Staphylococcus aureus SAOUHSC_01711 AHS2 domain-containing protein

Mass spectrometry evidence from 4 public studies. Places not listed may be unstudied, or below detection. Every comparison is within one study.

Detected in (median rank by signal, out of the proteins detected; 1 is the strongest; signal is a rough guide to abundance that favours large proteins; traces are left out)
cultured cells — no. 940 of 1600 (3 studies, 880 to 960)

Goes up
Staphylococcus aureus NCTC 8325 cells grown in B medium | sorafenib-resistant isolate (2nd) vs wild type | 1.7× (n=4)
Staphylococcus aureus USA300 JE2 strains grown in Mueller-Hinton broth | monensin-resistant mutant 1 vs susceptible parent strain | 1.4× (n=2)

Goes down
Staphylococcus aureus USA300 JE2 strains grown in Mueller-Hinton broth | monensin-resistant mutant 2 vs susceptible parent strain | 1.6× (n=2)
Staphylococcus aureus USA300 JE2 strains grown in Mueller-Hinton broth | monensin-resistant mutant 4 vs susceptible parent strain | 2.1× (n=2)
Staphylococcus aureus NCTC 8325 cultures in stationary growth phase | 3.13 µM I16 vs DMSO, stationary phase | 3.8× (n=3)